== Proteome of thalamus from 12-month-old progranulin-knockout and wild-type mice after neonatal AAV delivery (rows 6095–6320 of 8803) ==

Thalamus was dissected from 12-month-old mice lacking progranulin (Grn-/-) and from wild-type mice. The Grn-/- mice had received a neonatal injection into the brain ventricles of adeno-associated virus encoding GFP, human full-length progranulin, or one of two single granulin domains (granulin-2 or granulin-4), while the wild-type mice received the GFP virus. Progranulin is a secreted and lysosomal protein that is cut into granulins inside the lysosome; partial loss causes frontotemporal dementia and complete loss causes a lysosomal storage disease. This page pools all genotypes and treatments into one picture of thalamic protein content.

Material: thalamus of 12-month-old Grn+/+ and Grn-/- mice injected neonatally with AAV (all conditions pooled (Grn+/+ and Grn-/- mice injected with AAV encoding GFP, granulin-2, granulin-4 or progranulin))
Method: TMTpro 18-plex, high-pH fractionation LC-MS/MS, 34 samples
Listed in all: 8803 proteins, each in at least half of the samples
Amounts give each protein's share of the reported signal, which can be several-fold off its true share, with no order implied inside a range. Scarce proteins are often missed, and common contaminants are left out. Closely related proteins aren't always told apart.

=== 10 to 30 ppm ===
Protein AAR2 homolog (Aar2); ABC transporter domain-containing protein (Abcg4); Actin-like protein 6A (Actl6a); Protein ELYS (Ahctf1); A-kinase anchor protein inhibitor 1 (Akain1); A kinase (PRKA) anchor protein 11 (Akap11); Aldehyde dehydrogenase family 16 member A1 (Aldh16a1); Fructose-bisphosphate aldolase (Aldoart2); ALK tyrosine kinase receptor (Alk); Probable RNA/DNA demethylase ALKBH6 (Alkbh6); Ankyrin repeat and KH domain-containing 1 (Ankhd1); AP-4 complex subunit epsilon-1 (Ap4e1); ARHGAP33 (ARHGAP33); Rho GTPase-activating protein 6 (Arhgap6); ADP-ribosylation factor-like protein 6-interacting protein 4 (Arl6ip4); Armadillo repeat-containing, X-linked 4 (Armcx4); Neutral ceramidase (Asah2); Ataxin-1 (Atxn1); Beta-1,4 N-acetylgalactosaminyltransferase 1 (B4galnt1); Bardet-Biedl syndrome 5 protein homolog (Bbs5); B-cell CLL/lymphoma 7 protein family member A (Bcl7a); BH3-interacting domain death agonist (Bid).
Baculoviral IAP repeat-containing protein 2 (Birc2); CDK5 and Abl enzyme substrate 1 (Cables1); Coiled-coil domain-containing protein 134 (Ccdc134); CCDC92/74 N-terminal domain-containing protein (Ccdc92b); CD44 antigen (Cd44); Anaphase-promoting complex subunit CDC26 (Cdc26); Pre-mRNA-processing factor 17 (Cdc40); Cdc42 effector protein 2 (Cdc42ep2); Ceramide synthase 6 (Cers6); Cilia- and flagella-associated protein 298 (Cfap298); Cingulin (Cgn); Coiled-coil-helix-coiled-coil-helix domain-containing protein 5 (Chchd5); Choline dehydrogenase, mitochondrial (Chdh); Charged multivesicular body protein 1B1 (Chmp1b1); Claudin-12 (Cldn12); TLC domain-containing protein (Cln8); Cytochrome c oxidase assembly factor 5 (Coa5); CUB and sushi domain-containing protein 3 (Csmd3); Smooth muscle LIM protein (Csrp2); Cleavage stimulation factor subunit 1 (Cstf1); C-X-C motif chemokine 14 (Cxcl14); Neuferricin (Cyb5d2).
Cysteine and histidine-rich protein 1 (Cyhr1); Leukotriene-B4 omega-hydroxylase 3 (Cyp4f14); DCN1-like protein (Dcun1d4); RNA helicase (Ddx39); Rho GTPase-activating protein 7 (Dlc1); 2-(3-amino-3-carboxypropyl)histidine synthase subunit 1 (Dph1); Diphthine methyl ester synthase (Dph5); Protein C-mannosyl-transferase DPY19L3 (Dpy19l3); Dual serine/threonine and tyrosine protein kinase (Dstyk); Band 4.1-like protein 5 (Epb41l5); Ephrin type-A receptor 5 (Epha5); Protein eva-1 homolog A (Eva1a); Exocyst complex component 3-like protein 4 (Exoc3l4); Exosome complex component MTR3 (Exosc6); Protein FAM76A (Fam76a); F-box domain-containing protein (Fbxo42); High affinity immunoglobulin epsilon receptor subunit gamma (Fcer1g); Uncharacterized protein (Fdft1); Forkhead box protein K2 (Foxk2); FERM and PDZ domain containing 1 (Frmpd1); FUN14 domain-containing protein 1 (Fundc1); Galactose mutarotase (Galm).
Galactose-1-phosphate uridylyltransferase (Galt); Gigaxonin (Gan); Glutathione hydrolase 5 proenzyme (Ggt5); MKIAA0148 protein (Git2); Glucocorticoid-induced transcript 1 protein (Glcci1); Glycosylated lysosomal membrane protein (Glmp); Glycine receptor beta subunit (Glrb); Predicted gene 21985 (Gm21985); Guanine nucleotide-binding protein G(I)/G(S)/G(O) subunit gamma-10 (Gng10); Golgi phosphoprotein 3-like (Golph3l); Probable G-protein coupled receptor 162 (Gpr162); General transcription factor 3C polypeptide 5 (Gtf3c5); Hematopoietic lineage cell-specific protein (Hcls1); Histone deacetylase 3 (Hdac3); Hexosaminidase (glycosyl hydrolase family 20, catalytic domain)-containing (Hexdc); Heparan sulfate 2-O-sulfotransferase 1 (Hs2st1); Heat shock protein Hsc70t (Hsc70t); Antiviral innate immune response effector IFIT1 (Ifit1); Immunity-related GTPase family M protein 3 (Igtp); Importin-8 (Ipo8); Inositol 1,4,5-triphosphate receptor associated 1 (Irag1); Protein IWS1 homolog (Iws1).
BTB/POZ domain-containing protein KCTD1 (Kctd1); KH homology domain-containing protein 4 (Khdc4); Kelch domain-containing protein 7A (Klhdc7a); LEM domain-containing protein 2 (Lemd2); LIM domain-containing protein 2 (Limd2); Leucine-rich repeat and immunoglobulin-like domain-containing nogo receptor-interacting protein 2 (Lingo2); Octanoyl-[acyl-carrier-protein]:protein N-octanoyltransferase LIPT2, mitochondrial (Lipt2); Leishmanolysin-like peptidase (Lmln); Leucine-rich repeat-containing protein 1 (Lrrc1); Leucine-rich repeat-containing protein 14 (Lrrc14); Lymphocyte antigen 6C1 (Ly6c1); Cell growth-regulating nucleolar protein (Lyar); Epididymis-specific alpha-mannosidase (Man2b2); Glycoprotein endo-alpha-1,2-mannosidase-like protein (Maneal); Mutated in colorectal cancers (Mcc); U6 small nuclear RNA (adenine-(43)-N(6))-methyltransferase (Mettl16); N(6)-adenosine-methyltransferase catalytic subunit METTL3 (Mettl3); Microsomal glutathione S-transferase 1 (Mgst1); Neprilysin (Mme); MOB kinase activator 2 (Mob2); Mortality factor 4-like protein 1 (Morf4l1); MAGUK p55 subfamily member 7 (Mpp7).
Mpv17-like protein (Mpv17l); Large ribosomal subunit protein bL32m (Mrpl32); Small ribosomal subunit protein bS21m (Mrps21); Microsomal triglyceride transfer protein large subunit (Mttp); N-alpha-acetyltransferase 20 (Naa20); Sodium leak channel non-selective protein (Nalcn); Asparagine--tRNA ligase, cytoplasmic (Nars1); Nck-associated protein 1-like (Nckap1l); NADH dehydrogenase [ubiquinone] 1 alpha subcomplex assembly factor 8 (Ndufaf8); Neuroglobin (Ngb); H/ACA ribonucleoprotein complex subunit 2 (Nhp2); Probable 28S rRNA (cytosine-C(5))-methyltransferase (Nop2); Neural proliferation differentiation and control protein 1 (Npdc1); Nuclear receptor-binding factor 2 (Nrbf2); Protein N-terminal glutamine amidohydrolase (Ntaq1); N-terminal Xaa-Pro-Lys N-methyltransferase 1 (Ntmt1); m7GpppN-mRNA hydrolase NUDT17 (Nudt17); Acyl-coenzyme A diphosphatase NUDT19 (Nudt19); Mitochondrial coenzyme A diphosphatase NUDT8 (Nudt8); Oxytocin-neurophysin 1 (Oxt); P2Y purinoceptor 12 (P2ry12); Bifunctional 3'-phosphoadenosine 5'-phosphosulfate synthase 2 (Papss2).
Protein PAT1 homolog 1 (Patl1); Protocadherin gamma A6 (Pcdhga6); Peptide deformylase, mitochondrial (Pdf); Protein PET117 homolog, mitochondrial (Pet117); Peroxisomal membrane protein PEX16 (Pex16); Peroxisomal ATPase PEX6 (Pex6); Pyridoxal phosphate phosphatase PHOSPHO2 (Phospho2); Phospholipid scramblase (Plscr2); Plexin domain-containing protein 1 (Plxdc1); DNA polymerase beta (Polb); DNA polymerase (Pold1); Protein phosphatase 1 regulatory subunit 14C (Ppp1r14c); Uncharacterized protein (Ppp4r1); PRELI domain-containing protein 3A (Prelid3a); Prickle-like protein 1 (Prickle1); cGMP-dependent protein kinase 1 (Prkg1); Proteasome subunit beta (Psmb10); Beta-globin (Q61650); Histone H4 (Q61667); Uncharacterized protein C1orf21 homolog (Q8K207); UPF0415 protein C7orf25 homolog (Q91WD4); UPF0690 protein C1orf52 homolog (Q9CWU4).
Ras-related protein Rab-27A (Rab27a); Ankycorbin (Rai14); Ras interacting protein 1 (Rasip1); RNA binding protein fox-1 homolog 2 (Rbfox2); RNA-binding protein 45 (Rbm45); Receptor expression-enhancing protein 3 (Reep3); AAA domain-containing protein (Rfc2); E3 ubiquitin-protein ligase RNF130 (Rnf130); mRNA-capping enzyme (Rngtt); Pseudouridylate synthase RPUSD2 (Rpusd2); Serine/Arginine-related protein 53 (Rsrc1); RWD domain-containing protein 2A (Rwdd2a); Splicing regulator SDE2 (Sde2); Sec24-related gene family, member D (S. cerevisiae) (Sec24d); Sentrin-specific protease 7 (Senp7); Alpha-2-antiplasmin (Serpinf2); Sharpin (Sharpin); SLAIN motif-containing protein 2 (Slain2); Na(+)/dicarboxylate cotransporter 3 (Slc13a3); Graves disease carrier protein homolog (Slc25a16); Adenosine 3'-phospho 5'-phosphosulfate transporter 1 (Slc35b2); Proton-associated sugar transporter A (Slc45a1).
AA_permease_C domain-containing protein (Slc7a1); Essential MCU regulator, mitochondrial (Smdt1); Cyclic GMP-AMP phosphodiesterase SMPDL3A (Smpdl3a); Sorting nexin-29 (Snx29); Signal peptidase complex subunit 1 (Spcs1); Signal peptidase complex subunit 3 (Spcs3); Spindlin-1 (Spin1); Signal peptide peptidase-like 2B (Sppl2b); Sprouty-related, EVH1 domain-containing protein 2 (Spred2); Protein sprouty homolog 4 (Spry4); Protein phosphatase Slingshot homolog 3 (Ssh3); StAR-related lipid transfer protein 3 (Stard3); t-SNARE coiled-coil homology domain-containing protein (Stx3); Nesprin-2 (Syne2); Synaptotagmin-like protein 5 (Sytl5); Protachykinin-1 (Tac1); Tbc1d8b protein (Tbc1d8b); TBC1 domain family member 9 (Tbc1d9); Dimethyladenosine transferase 1, mitochondrial (Tfb1m); THO complex subunit 6 homolog (Thoc6); Mitochondrial import inner membrane translocase subunit Tim21 (Timm21); Transmembrane protein 179 (Tmem179).
Transmembrane protein 186 (Tmem186); Membralin (Tmem259); Transmembrane protein 278 (Tmem278); DGAT1/2-independent enzyme synthesizing storage lipids (Tmem68); Mitochondrial import receptor subunit TOM6 homolog (Tomm6); Torsin-1B (Tor1b); Thyrotropin-releasing hormone-degrading ectoenzyme (Trhde); E3 ubiquitin-protein ligase TRIM23 (Trim23); Cdc42-interacting protein 4 (Trip10); Telomerase RNA component interacting RNase (Trir); tRNA (uracil-5-)-methyltransferase homolog A (Trmt2a); Tetraspanin-9 (Tspan9); Tubby-related protein 3 (Tulp3); Terminal uridylyltransferase 7 (Tut7); Ubiquitin domain-containing protein 2 (Ubtd2); UBX domain-containing protein 2A (Ubxn2a); U3 small nucleolar RNA-associated protein 4 homolog (Utp4); Glutamine synthetase (V9GZG5); Vang-like protein 1 (Vangl1); Wings apart-like protein homolog (Wapl); Protein wntless homolog (Wls); Exportin-6 (Xpo6).
X-ray repair cross-complementing protein 6 (Xrcc6); Transcriptional coactivator YAP1 (Yap1); Transcriptional repressor protein YY1 (Yy1); Zinc finger CCCH domain-containing protein 13 (Zc3h13); Zinc finger C4H2 domain-containing protein (Zc4h2); Zinc finger protein 148 (Znf148).